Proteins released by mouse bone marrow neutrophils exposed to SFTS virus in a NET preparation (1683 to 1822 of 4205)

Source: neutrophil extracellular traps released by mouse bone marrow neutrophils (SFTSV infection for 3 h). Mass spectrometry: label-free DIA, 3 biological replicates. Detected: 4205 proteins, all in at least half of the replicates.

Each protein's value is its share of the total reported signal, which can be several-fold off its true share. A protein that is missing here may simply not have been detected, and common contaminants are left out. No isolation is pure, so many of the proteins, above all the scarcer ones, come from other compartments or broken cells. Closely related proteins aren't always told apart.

{"rank": 1683, "gene": "Nup205", "accession": "A0A0J9YUD5", "protein_name": "Nucleoporin 205", "amount (ppm)": 55, "detected_in": "3/3", "known_location": ""}
{"rank": 1684, "gene": "Ptgr2", "accession": "Q8VDQ1", "protein_name": "Prostaglandin reductase 2", "amount (ppm)": 55, "detected_in": "3/3", "known_location": "cytoplasm"}
{"rank": 1685, "gene": "Snx1", "accession": "Q9WV80", "protein_name": "Sorting nexin-1", "amount (ppm)": 55, "detected_in": "3/3", "known_location": "endosome membrane and Golgi"}
{"rank": 1686, "gene": "Atp6v1h", "accession": "Q8BVE3", "protein_name": "V-type proton ATPase subunit H", "amount (ppm)": 55, "detected_in": "3/3", "known_location": "cytoplasmic vesicle and clathrin-coated vesicle membrane"}
{"rank": 1687, "gene": "Scp2", "accession": "P32020", "protein_name": "Sterol carrier protein 2", "amount (ppm)": 55, "detected_in": "3/3", "known_location": "cytoplasm and peroxisome"}
{"rank": 1688, "gene": "Inpp1", "accession": "P49442", "protein_name": "Inositol polyphosphate 1-phosphatase", "amount (ppm)": 55, "detected_in": "3/3", "known_location": ""}
{"rank": 1689, "gene": "Ogfr", "accession": "Q99PG2", "protein_name": "Opioid growth factor receptor", "amount (ppm)": 55, "detected_in": "3/3", "known_location": "cytoplasm and nucleus"}
{"rank": 1690, "gene": "Phpt1", "accession": "Q9DAK9", "protein_name": "14 kDa phosphohistidine phosphatase", "amount (ppm)": 55, "detected_in": "3/3", "known_location": "cytoplasm"}
{"rank": 1691, "gene": "Eps15", "accession": "P42567", "protein_name": "Epidermal growth factor receptor substrate 15", "amount (ppm)": 55, "detected_in": "3/3", "known_location": "cytoplasm and cell membrane"}
{"rank": 1692, "gene": "Rab8a", "accession": "P55258", "protein_name": "Ras-related protein Rab-8A", "amount (ppm)": 55, "detected_in": "3/3", "known_location": "cell membrane and Golgi"}
{"rank": 1693, "gene": "Itih5", "accession": "Q8BJD1", "protein_name": "Inter-alpha-trypsin inhibitor heavy chain H5", "amount (ppm)": 55, "detected_in": "3/3", "known_location": "secreted"}
{"rank": 1694, "gene": "Ykt6", "accession": "Q9CQW1", "protein_name": "Synaptobrevin homolog YKT6", "amount (ppm)": 55, "detected_in": "3/3", "known_location": "cytoplasm and cytosol"}
{"rank": 1695, "gene": "Palm", "accession": "Q9Z0P4", "protein_name": "Paralemmin-1", "amount (ppm)": 55, "detected_in": "3/3", "known_location": "cell membrane and cell projection"}
{"rank": 1696, "gene": "Enoph1", "accession": "Q8BGB7", "protein_name": "Enolase-phosphatase E1", "amount (ppm)": 55, "detected_in": "3/3", "known_location": "cytoplasm and nucleus"}
{"rank": 1697, "gene": "Prune1", "accession": "Q8BIW1", "protein_name": "Exopolyphosphatase PRUNE1", "amount (ppm)": 54, "detected_in": "3/3", "known_location": "cytoplasm and nucleus"}
{"rank": 1698, "gene": "Ranbp6/Ipo5", "accession": "Q8BIV3", "protein_name": "Ran-binding protein 6", "amount (ppm)": 54, "detected_in": "3/3", "known_location": "cytoplasm and nucleus"}
{"rank": 1699, "gene": "Pdxk", "accession": "Q8K183", "protein_name": "Pyridoxal kinase", "amount (ppm)": 54, "detected_in": "3/3", "known_location": "cytoplasm and cytosol"}
{"rank": 1700, "gene": "Osbpl1a", "accession": "Q91XL9", "protein_name": "Oxysterol-binding protein-related protein 1", "amount (ppm)": 54, "detected_in": "3/3", "known_location": "late endosome"}
{"rank": 1701, "gene": "Supt6h", "accession": "Q62383", "protein_name": "Transcription elongation factor SPT6", "amount (ppm)": 54, "detected_in": "3/3", "known_location": "nucleus"}
{"rank": 1702, "gene": "Nudt4", "accession": "Q8R2U6", "protein_name": "Diphosphoinositol polyphosphate phosphohydrolase 2", "amount (ppm)": 54, "detected_in": "3/3", "known_location": "cytoplasm"}
{"rank": 1703, "gene": "Numa1", "accession": "E9Q7G0", "protein_name": "Nuclear mitotic apparatus protein 1", "amount (ppm)": 54, "detected_in": "3/3", "known_location": "nucleus and nucleoplasm"}
{"rank": 1704, "gene": "Glb1", "accession": "P23780", "protein_name": "Beta-galactosidase", "amount (ppm)": 54, "detected_in": "3/3", "known_location": "lysosome"}
{"rank": 1705, "gene": "Sart3", "accession": "Q9JLI8", "protein_name": "Spliceosome associated factor 3, U4/U6 recycling protein", "amount (ppm)": 54, "detected_in": "3/3", "known_location": "nucleus and nucleoplasm"}
{"rank": 1706, "gene": "Tubb2a/Tubb2b", "accession": "Q7TMM9", "protein_name": "Tubulin beta-2A chain", "amount (ppm)": 54, "detected_in": "3/3", "known_location": "cytoplasm and cytoskeleton"}
{"rank": 1707, "gene": "Dpf2", "accession": "Q61103", "protein_name": "Zinc finger protein ubi-d4", "amount (ppm)": 54, "detected_in": "3/3", "known_location": "nucleus and cytoplasm"}
{"rank": 1708, "gene": "Nktr", "accession": "P30415", "protein_name": "NK-tumor recognition protein", "amount (ppm)": 54, "detected_in": "3/3", "known_location": "cell membrane"}
{"rank": 1709, "gene": "Pmm2", "accession": "Q9Z2M7", "protein_name": "Phosphomannomutase 2", "amount (ppm)": 54, "detected_in": "3/3", "known_location": "cytoplasm"}
{"rank": 1710, "gene": "Cacna2d1", "accession": "O08532", "protein_name": "Voltage-dependent calcium channel subunit alpha-2/delta-1", "amount (ppm)": 54, "detected_in": "3/3", "known_location": "membrane and cell membrane"}
{"rank": 1711, "gene": "Lcmt1", "accession": "A0A0U1RNF2", "protein_name": "Leucine carboxyl methyltransferase 1", "amount (ppm)": 54, "detected_in": "3/3", "known_location": ""}
{"rank": 1712, "gene": "Dpp9", "accession": "Q8BVG4", "protein_name": "Dipeptidyl peptidase 9", "amount (ppm)": 54, "detected_in": "3/3", "known_location": "cytoplasm and cytosol"}
{"rank": 1713, "gene": "Ppp1r2", "accession": "Q9DCL8", "protein_name": "Protein phosphatase inhibitor 2", "amount (ppm)": 54, "detected_in": "3/3", "known_location": ""}
{"rank": 1714, "gene": "Hdlbp", "accession": "Q8VDJ3", "protein_name": "Vigilin", "amount (ppm)": 54, "detected_in": "3/3", "known_location": "cytoplasm and nucleus"}
{"rank": 1715, "gene": "Syne1", "accession": "Q6ZWR6", "protein_name": "Nesprin-1", "amount (ppm)": 54, "detected_in": "3/3", "known_location": "nucleus and cytoplasm"}
{"rank": 1716, "gene": "Cul4b/Cul4a", "accession": "A2A432", "protein_name": "Cullin-4B", "amount (ppm)": 54, "detected_in": "3/3", "known_location": "cytoplasm and nucleus"}
{"rank": 1717, "gene": "Gnaq", "accession": "P21279", "protein_name": "Guanine nucleotide-binding protein G(q) subunit alpha", "amount (ppm)": 54, "detected_in": "3/3", "known_location": "cell membrane and Golgi"}
{"rank": 1718, "gene": "Esyt2", "accession": "Q3TZZ7", "protein_name": "Extended synaptotagmin-2", "amount (ppm)": 54, "detected_in": "3/3", "known_location": "cell membrane and endoplasmic reticulum"}
{"rank": 1719, "gene": "Acin1", "accession": "Q9JIX8", "protein_name": "Apoptotic chromatin condensation inducer in the nucleus", "amount (ppm)": 54, "detected_in": "3/3", "known_location": "nucleus and nucleoplasm"}
{"rank": 1720, "gene": "Anapc5", "accession": "Q8BTZ4", "protein_name": "Anaphase-promoting complex subunit 5", "amount (ppm)": 54, "detected_in": "3/3", "known_location": "nucleus and cytoplasm"}
{"rank": 1721, "gene": "Trir", "accession": "Q9D735", "protein_name": "Telomerase RNA component interacting RNase", "amount (ppm)": 53, "detected_in": "3/3", "known_location": ""}
{"rank": 1722, "gene": "Cd47", "accession": "Q61735", "protein_name": "Leukocyte surface antigen CD47", "amount (ppm)": 53, "detected_in": "3/3", "known_location": "cell membrane"}
{"rank": 1723, "gene": "Stk17b", "accession": "Q8BG48", "protein_name": "Serine/threonine-protein kinase 17B", "amount (ppm)": 53, "detected_in": "3/3", "known_location": "nucleus and cell membrane"}
{"rank": 1724, "gene": "Jpt1", "accession": "P97825", "protein_name": "Jupiter microtubule associated homolog 1", "amount (ppm)": 53, "detected_in": "3/3", "known_location": "nucleus and cytoplasm"}
{"rank": 1725, "gene": "Paox", "accession": "Q8C0L6", "protein_name": "Peroxisomal N(1)-acetyl-spermine/spermidine oxidase", "amount (ppm)": 53, "detected_in": "3/3", "known_location": "peroxisome and cytoplasm"}
{"rank": 1726, "gene": "Tra2a", "accession": "Q6PFR5", "protein_name": "Transformer-2 protein homolog alpha", "amount (ppm)": 53, "detected_in": "3/3", "known_location": "nucleus"}
{"rank": 1727, "gene": "Fstl3", "accession": "Q9EQC7", "protein_name": "Follistatin-related protein 3", "amount (ppm)": 53, "detected_in": "3/3", "known_location": "secreted and nucleus"}
{"rank": 1728, "gene": "Csnk1g2/Csnk1g3", "accession": "Q8BVP5", "protein_name": "Casein kinase I isoform gamma-2", "amount (ppm)": 53, "detected_in": "3/3", "known_location": "cytoplasm and cell cortex"}
{"rank": 1729, "gene": "Bag1", "accession": "Q60739", "protein_name": "BAG family molecular chaperone regulator 1", "amount (ppm)": 53, "detected_in": "3/3", "known_location": "nucleus and cytoplasm"}
{"rank": 1730, "gene": "Gale", "accession": "Q8R059", "protein_name": "UDP-glucose 4-epimerase", "amount (ppm)": 53, "detected_in": "3/3", "known_location": ""}
{"rank": 1731, "gene": "Sdha", "accession": "Q8K2B3", "protein_name": "Succinate dehydrogenase [ubiquinone] flavoprotein subunit, mitochondrial", "amount (ppm)": 53, "detected_in": "3/3", "known_location": "mitochondrion"}
{"rank": 1732, "gene": "Il11", "accession": "P47873", "protein_name": "Interleukin-11", "amount (ppm)": 53, "detected_in": "3/3", "known_location": "secreted"}
{"rank": 1733, "gene": "Arhgap15", "accession": "Q811M1", "protein_name": "Rho GTPase-activating protein 15", "amount (ppm)": 53, "detected_in": "3/3", "known_location": "cytoplasm and membrane"}
{"rank": 1734, "gene": "Cat", "accession": "P24270", "protein_name": "Catalase", "amount (ppm)": 53, "detected_in": "3/3", "known_location": "peroxisome"}
{"rank": 1735, "gene": "Nploc4", "accession": "P60670", "protein_name": "Nuclear protein localization protein 4 homolog", "amount (ppm)": 53, "detected_in": "3/3", "known_location": "cytoplasm and cytosol"}
{"rank": 1736, "gene": "Gmpr2", "accession": "Q99L27", "protein_name": "GMP reductase 2", "amount (ppm)": 53, "detected_in": "3/3", "known_location": ""}
{"rank": 1737, "gene": "Ogt", "accession": "Q8CGY8", "protein_name": "UDP-N-acetylglucosamine--peptide N-acetylglucosaminyltransferase 110 kDa subunit", "amount (ppm)": 53, "detected_in": "3/3", "known_location": "cytoplasm and nucleus"}
{"rank": 1738, "gene": "Cab39l", "accession": "Q9DB16", "protein_name": "Calcium-binding protein 39-like", "amount (ppm)": 53, "detected_in": "3/3", "known_location": ""}
{"rank": 1739, "gene": "Ppm1a", "accession": "P49443", "protein_name": "Protein phosphatase 1A", "amount (ppm)": 53, "detected_in": "3/3", "known_location": "nucleus and cytoplasm"}
{"rank": 1740, "gene": "Vamp3", "accession": "P63024", "protein_name": "Vesicle-associated membrane protein 3", "amount (ppm)": 53, "detected_in": "3/3", "known_location": "early endosome membrane and recycling endosome membrane"}
{"rank": 1741, "gene": "Clec5a", "accession": "Q9R007", "protein_name": "C-type lectin domain family 5 member A", "amount (ppm)": 52, "detected_in": "3/3", "known_location": "cell membrane"}
{"rank": 1742, "gene": "Klc1", "accession": "O88447", "protein_name": "Kinesin light chain 1", "amount (ppm)": 52, "detected_in": "3/3", "known_location": "cell projection and growth cone"}
{"rank": 1743, "gene": "Baz1b", "accession": "Q9Z277", "protein_name": "Tyrosine-protein kinase BAZ1B", "amount (ppm)": 52, "detected_in": "3/3", "known_location": "nucleus"}
{"rank": 1744, "gene": "Ctbp1", "accession": "O88712", "protein_name": "C-terminal-binding protein 1", "amount (ppm)": 52, "detected_in": "3/3", "known_location": "cytoplasm and nucleus"}
{"rank": 1745, "gene": "Atp2a3", "accession": "Q64518", "protein_name": "Sarcoplasmic/endoplasmic reticulum calcium ATPase 3", "amount (ppm)": 52, "detected_in": "3/3", "known_location": "endoplasmic reticulum and sarcoplasmic reticulum membrane"}
{"rank": 1746, "gene": "Cnot1", "accession": "Q6ZQ08", "protein_name": "CCR4-NOT transcription complex subunit 1", "amount (ppm)": 52, "detected_in": "3/3", "known_location": "cytoplasm and p-body"}
{"rank": 1747, "gene": "Aqp1", "accession": "Q02013", "protein_name": "Aquaporin-1", "amount (ppm)": 52, "detected_in": "3/3", "known_location": "cell membrane"}
{"rank": 1748, "gene": "Eif3j1/Eif3j2", "accession": "Q3UGC7", "protein_name": "Eukaryotic translation initiation factor 3 subunit J-A", "amount (ppm)": 52, "detected_in": "3/3", "known_location": "cytoplasm"}
{"rank": 1749, "gene": "Cul2", "accession": "Q9D4H8", "protein_name": "Cullin-2", "amount (ppm)": 52, "detected_in": "3/3", "known_location": "nucleus"}
{"rank": 1750, "gene": "Supt5h", "accession": "O55201", "protein_name": "Transcription elongation factor SPT5", "amount (ppm)": 52, "detected_in": "3/3", "known_location": "nucleus"}
{"rank": 1751, "gene": "Rangap1", "accession": "P46061", "protein_name": "Ran GTPase-activating protein 1", "amount (ppm)": 52, "detected_in": "3/3", "known_location": "cytoplasm and nucleus"}
{"rank": 1752, "gene": "Herc4", "accession": "Q6PAV2", "protein_name": "Probable E3 ubiquitin-protein ligase HERC4", "amount (ppm)": 52, "detected_in": "3/3", "known_location": "cytoplasm and cytosol"}
{"rank": 1753, "gene": "Acbd3", "accession": "Q8BMP6", "protein_name": "Golgi resident protein GCP60", "amount (ppm)": 52, "detected_in": "3/3", "known_location": "Golgi and mitochondrion"}
{"rank": 1754, "gene": "Def6", "accession": "Q8C2K1", "protein_name": "Differentially expressed in FDCP 6", "amount (ppm)": 52, "detected_in": "3/3", "known_location": "cytoplasm and cell membrane"}
{"rank": 1755, "gene": "Fpr2", "accession": "O88536", "protein_name": "Formyl peptide receptor 2", "amount (ppm)": 52, "detected_in": "3/3", "known_location": "cell membrane"}
{"rank": 1756, "gene": "Omd", "accession": "O35103", "protein_name": "Osteomodulin", "amount (ppm)": 52, "detected_in": "3/3", "known_location": "secreted and extracellular space"}
{"rank": 1757, "gene": "Rnaseh2c", "accession": "Q9CQ18", "protein_name": "Ribonuclease H2 subunit C", "amount (ppm)": 52, "detected_in": "3/3", "known_location": "nucleus"}
{"rank": 1758, "gene": "Fpr1", "accession": "P33766", "protein_name": "fMet-Leu-Phe receptor", "amount (ppm)": 51, "detected_in": "3/3", "known_location": "cell membrane"}
{"rank": 1759, "gene": "Gins1", "accession": "Q9CZ15", "protein_name": "DNA replication complex GINS protein PSF1", "amount (ppm)": 51, "detected_in": "3/3", "known_location": "nucleus and chromosome"}
{"rank": 1760, "gene": "Smad2", "accession": "Q62432", "protein_name": "Mothers against decapentaplegic homolog 2", "amount (ppm)": 51, "detected_in": "3/3", "known_location": "cytoplasm and nucleus"}
{"rank": 1761, "gene": "Vsir", "accession": "Q9D659", "protein_name": "V-type immunoglobulin domain-containing suppressor of T-cell activation", "amount (ppm)": 51, "detected_in": "3/3", "known_location": "cell membrane"}
{"rank": 1762, "gene": "Casp1", "accession": "P29452", "protein_name": "Caspase-1", "amount (ppm)": 51, "detected_in": "3/3", "known_location": "cytoplasm and cell membrane"}
{"rank": 1763, "gene": "Cd9", "accession": "P40240", "protein_name": "CD9 antigen", "amount (ppm)": 51, "detected_in": "3/3", "known_location": "cell membrane and membrane"}
{"rank": 1764, "gene": "Tbc1d13", "accession": "Q8R3D1", "protein_name": "TBC1 domain family member 13", "amount (ppm)": 51, "detected_in": "3/3", "known_location": "membrane and cytoplasm"}
{"rank": 1765, "gene": "B4galnt1", "accession": "Q09200", "protein_name": "Beta-1,4 N-acetylgalactosaminyltransferase 1", "amount (ppm)": 51, "detected_in": "3/3", "known_location": "Golgi"}
{"rank": 1766, "gene": "Cops5", "accession": "O35864", "protein_name": "COP9 signalosome complex subunit 5", "amount (ppm)": 51, "detected_in": "3/3", "known_location": "cytoplasm and cytosol"}
{"rank": 1767, "gene": "Echdc1", "accession": "Q9D9V3", "protein_name": "Ethylmalonyl-CoA decarboxylase", "amount (ppm)": 51, "detected_in": "3/3", "known_location": "cytoplasm and cytosol"}
{"rank": 1768, "gene": "Pld4", "accession": "Q8BG07", "protein_name": "5'-3' exonuclease PLD4", "amount (ppm)": 51, "detected_in": "3/3", "known_location": "endoplasmic reticulum and Golgi"}
{"rank": 1769, "gene": "Gga1", "accession": "Q8R0H9", "protein_name": "ADP-ribosylation factor-binding protein GGA1", "amount (ppm)": 51, "detected_in": "3/3", "known_location": "Golgi and endosome membrane"}
{"rank": 1770, "gene": "Lancl1", "accession": "O89112", "protein_name": "Glutathione S-transferase LANCL1", "amount (ppm)": 51, "detected_in": "3/3", "known_location": "cytoplasm and cell membrane"}
{"rank": 1771, "gene": "Ckap5", "accession": "A2AGT5", "protein_name": "Cytoskeleton-associated protein 5", "amount (ppm)": 51, "detected_in": "3/3", "known_location": "cytoplasm and cytoskeleton"}
{"rank": 1772, "gene": "Pik3r1", "accession": "P26450", "protein_name": "Phosphatidylinositol 3-kinase regulatory subunit alpha", "amount (ppm)": 51, "detected_in": "3/3", "known_location": ""}
{"rank": 1773, "gene": "Cpsf7", "accession": "Q8BTV2", "protein_name": "Cleavage and polyadenylation specificity factor subunit 7", "amount (ppm)": 51, "detected_in": "3/3", "known_location": "nucleus and cytoplasm"}
{"rank": 1774, "gene": "Zbtb8os", "accession": "Q505B7", "protein_name": "Protein archease", "amount (ppm)": 51, "detected_in": "3/3", "known_location": ""}
{"rank": 1775, "gene": "Stag2", "accession": "O35638", "protein_name": "Cohesin subunit SA-2", "amount (ppm)": 50, "detected_in": "3/3", "known_location": "nucleus and chromosome"}
{"rank": 1776, "gene": "Prpsap2", "accession": "Q8R574", "protein_name": "Phosphoribosyl pyrophosphate synthase-associated protein 2", "amount (ppm)": 50, "detected_in": "3/3", "known_location": ""}
{"rank": 1777, "gene": "Kiaa0513", "accession": "Q8R0A7", "protein_name": "Uncharacterized protein KIAA0513", "amount (ppm)": 50, "detected_in": "3/3", "known_location": ""}
{"rank": 1778, "gene": "Dnaja1", "accession": "P63037", "protein_name": "DnaJ homolog subfamily A member 1", "amount (ppm)": 50, "detected_in": "3/3", "known_location": "membrane and cytoplasm"}
{"rank": 1779, "gene": "Rida", "accession": "P52760", "protein_name": "2-iminobutanoate/2-iminopropanoate deaminase", "amount (ppm)": 50, "detected_in": "3/3", "known_location": "cytoplasm and nucleus"}
{"rank": 1780, "gene": "Cfap20", "accession": "Q8BTU1", "protein_name": "Cilia- and flagella-associated protein 20", "amount (ppm)": 50, "detected_in": "3/3", "known_location": "nucleus and cytoplasm"}
{"rank": 1781, "gene": "Gss", "accession": "P51855", "protein_name": "Glutathione synthetase", "amount (ppm)": 50, "detected_in": "3/3", "known_location": ""}
{"rank": 1782, "gene": "Iqgap2", "accession": "Q3UQ44", "protein_name": "Ras GTPase-activating-like protein IQGAP2", "amount (ppm)": 50, "detected_in": "3/3", "known_location": ""}
{"rank": 1783, "gene": "Itgav", "accession": "P43406", "protein_name": "Integrin alpha-V", "amount (ppm)": 50, "detected_in": "3/3", "known_location": "cell membrane and cell junction"}
{"rank": 1784, "gene": "Fhl3", "accession": "Q9R059", "protein_name": "Four and a half LIM domains protein 3", "amount (ppm)": 50, "detected_in": "3/3", "known_location": "nucleus and cytoplasm"}
{"rank": 1785, "gene": "Fzd7/Fzd2", "accession": "Q61090", "protein_name": "Frizzled-7", "amount (ppm)": 50, "detected_in": "3/3", "known_location": "cell membrane and endosome membrane"}
{"rank": 1786, "gene": "Basp1", "accession": "Q91XV3", "protein_name": "Brain acid soluble protein 1", "amount (ppm)": 50, "detected_in": "3/3", "known_location": "cell membrane and cell projection"}
{"rank": 1787, "gene": "Nrbp1", "accession": "Q99J45", "protein_name": "Nuclear receptor-binding protein", "amount (ppm)": 50, "detected_in": "3/3", "known_location": "cytoplasm and cell cortex"}
{"rank": 1788, "gene": "Tgfb1", "accession": "P04202", "protein_name": "Transforming growth factor beta-1 proprotein", "amount (ppm)": 50, "detected_in": "3/3", "known_location": "secreted and extracellular space"}
{"rank": 1789, "gene": "RTRAF", "accession": "Q9CQE8", "protein_name": "RNA transcription, translation and transport factor protein", "amount (ppm)": 50, "detected_in": "3/3", "known_location": "nucleus and cytoplasm"}
{"rank": 1790, "gene": "Ythdf1/Ythdf3", "accession": "P59326", "protein_name": "YTH domain-containing family protein 1", "amount (ppm)": 50, "detected_in": "3/3", "known_location": "cytoplasm and p-body"}
{"rank": 1791, "gene": "Nif3l1", "accession": "Q9EQ80", "protein_name": "NIF3-like protein 1", "amount (ppm)": 50, "detected_in": "3/3", "known_location": "cytoplasm and nucleus"}
{"rank": 1792, "gene": "Pabpc4", "accession": "A3KFU5", "protein_name": "Polyadenylate-binding protein", "amount (ppm)": 50, "detected_in": "3/3", "known_location": ""}
{"rank": 1793, "gene": "Bcl10", "accession": "Q9Z0H7", "protein_name": "B-cell lymphoma/leukemia 10", "amount (ppm)": 50, "detected_in": "3/3", "known_location": "cytoplasm and membrane raft"}
{"rank": 1794, "gene": "Cspg4", "accession": "Q8VHY0", "protein_name": "Chondroitin sulfate proteoglycan 4", "amount (ppm)": 49, "detected_in": "3/3", "known_location": "cell membrane and apical cell membrane"}
{"rank": 1795, "gene": "Inpp4a", "accession": "Q9EPW0", "protein_name": "Inositol polyphosphate-4-phosphatase type I A", "amount (ppm)": 49, "detected_in": "3/3", "known_location": "early endosome membrane and recycling endosome membrane"}
{"rank": 1796, "gene": "Hnrnpdl", "accession": "Q9Z130", "protein_name": "Heterogeneous nuclear ribonucleoprotein D-like", "amount (ppm)": 49, "detected_in": "3/3", "known_location": "nucleus and cytoplasm"}
{"rank": 1797, "gene": "Ifit1bl2", "accession": "Q3U687", "protein_name": "Interferon induced protein with tetratricopeptide repeats 1B like 2", "amount (ppm)": 49, "detected_in": "3/3", "known_location": ""}
{"rank": 1798, "gene": "Arpp19", "accession": "P56212", "protein_name": "cAMP-regulated phosphoprotein 19", "amount (ppm)": 49, "detected_in": "3/3", "known_location": "cytoplasm"}
{"rank": 1799, "gene": "Luc7l3", "accession": "Q5SUF2", "protein_name": "Luc7-like protein 3", "amount (ppm)": 49, "detected_in": "3/3", "known_location": "nucleus"}
{"rank": 1800, "gene": "Ddi2", "accession": "A2ADY9", "protein_name": "Protein DDI1 homolog 2", "amount (ppm)": 49, "detected_in": "3/3", "known_location": "cytoplasm and cytosol"}
{"rank": 1801, "gene": "Rbbp9", "accession": "O88851", "protein_name": "Serine hydrolase RBBP9", "amount (ppm)": 49, "detected_in": "3/3", "known_location": ""}
{"rank": 1802, "gene": "Gnpnat1", "accession": "Q9JK38", "protein_name": "Glucosamine 6-phosphate N-acetyltransferase", "amount (ppm)": 49, "detected_in": "3/3", "known_location": "Golgi and endosome membrane"}
{"rank": 1803, "gene": "Cwc15", "accession": "Q9JHS9", "protein_name": "Spliceosome-associated protein CWC15 homolog", "amount (ppm)": 49, "detected_in": "3/3", "known_location": "nucleus"}
{"rank": 1804, "gene": "Myl12a", "accession": "Q6ZWQ9", "protein_name": "Myosin, light chain 12A, regulatory, non-sarcomeric", "amount (ppm)": 49, "detected_in": "3/3", "known_location": ""}
{"rank": 1805, "gene": "Mov10", "accession": "P23249", "protein_name": "Putative helicase MOV-10", "amount (ppm)": 49, "detected_in": "3/3", "known_location": "cytoplasm and p-body"}
{"rank": 1806, "gene": "Gcn1", "accession": "E9PVA8", "protein_name": "Stalled ribosome sensor GCN1", "amount (ppm)": 49, "detected_in": "3/3", "known_location": "cytoplasm"}
{"rank": 1807, "gene": "Sec61b", "accession": "Q9CQS8", "protein_name": "Protein transport protein Sec61 subunit beta", "amount (ppm)": 49, "detected_in": "3/3", "known_location": "endoplasmic reticulum"}
{"rank": 1808, "gene": "Upf1", "accession": "Q9EPU0", "protein_name": "Regulator of nonsense transcripts 1", "amount (ppm)": 49, "detected_in": "3/3", "known_location": "cytoplasm and p-body"}
{"rank": 1809, "gene": "Ankfy1", "accession": "Q810B6", "protein_name": "Rabankyrin-5", "amount (ppm)": 49, "detected_in": "3/3", "known_location": "cytoplasm and endosome membrane"}
{"rank": 1810, "gene": "Rps15", "accession": "P62843", "protein_name": "Small ribosomal subunit protein uS19", "amount (ppm)": 49, "detected_in": "3/3", "known_location": "cytoplasm"}
{"rank": 1811, "gene": "Cfb", "accession": "P04186", "protein_name": "Complement factor B", "amount (ppm)": 49, "detected_in": "3/3", "known_location": "secreted and cell surface"}
{"rank": 1812, "gene": "Itsn2", "accession": "Q9Z0R6", "protein_name": "Intersectin-2", "amount (ppm)": 49, "detected_in": "3/3", "known_location": "cytoplasm"}
{"rank": 1813, "gene": "Colgalt1", "accession": "Q8K297", "protein_name": "Procollagen galactosyltransferase 1", "amount (ppm)": 49, "detected_in": "3/3", "known_location": "endoplasmic reticulum"}
{"rank": 1814, "gene": "Saal1", "accession": "Q9D2C2", "protein_name": "Protein SAAL1", "amount (ppm)": 49, "detected_in": "2/3", "known_location": "nucleus"}
{"rank": 1815, "gene": "Pik3cg", "accession": "Q9JHG7", "protein_name": "Phosphatidylinositol 4,5-bisphosphate 3-kinase catalytic subunit gamma isoform", "amount (ppm)": 49, "detected_in": "3/3", "known_location": "cytoplasm and cell membrane"}
{"rank": 1816, "gene": "Card9", "accession": "A2AIV8", "protein_name": "Caspase recruitment domain-containing protein 9", "amount (ppm)": 49, "detected_in": "3/3", "known_location": "cytoplasm"}
{"rank": 1817, "gene": "As3mt", "accession": "Q91WU5", "protein_name": "Arsenite methyltransferase", "amount (ppm)": 49, "detected_in": "3/3", "known_location": "cytoplasm and cytosol"}
{"rank": 1818, "gene": "Napsa", "accession": "O09043", "protein_name": "Napsin-A", "amount (ppm)": 49, "detected_in": "3/3", "known_location": "secreted"}
{"rank": 1819, "gene": "Lsm12", "accession": "Q9D0R8", "protein_name": "Protein LSM12", "amount (ppm)": 49, "detected_in": "3/3", "known_location": "cytoplasm"}
{"rank": 1820, "gene": "Cops7a", "accession": "Q9CZ04", "protein_name": "COP9 signalosome complex subunit 7a", "amount (ppm)": 49, "detected_in": "3/3", "known_location": "cytoplasm and nucleus"}
{"rank": 1821, "gene": "Fmo5", "accession": "P97872", "protein_name": "Flavin-containing monooxygenase 5", "amount (ppm)": 48, "detected_in": "3/3", "known_location": "microsome membrane and endoplasmic reticulum"}
{"rank": 1822, "gene": "Ptpn12", "accession": "P35831", "protein_name": "Tyrosine-protein phosphatase non-receptor type 12", "amount (ppm)": 48, "detected_in": "3/3", "known_location": "cytoplasm and cell junction"}